== Danio rerio rpz4, Rapunzel 4 ==

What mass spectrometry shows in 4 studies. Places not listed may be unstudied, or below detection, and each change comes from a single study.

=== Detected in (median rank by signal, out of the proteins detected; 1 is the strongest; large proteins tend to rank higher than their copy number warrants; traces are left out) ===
• sperm | rank 2000 of 4700 (1 study)
• atrium | rank 2400 of 5300 (1 study)
• larval trunk | rank 2500 of 5700 (1 study)
• liver | rank 2600 of 5200 (1 study)
• ventricle | rank 3400 of 5000 (1 study)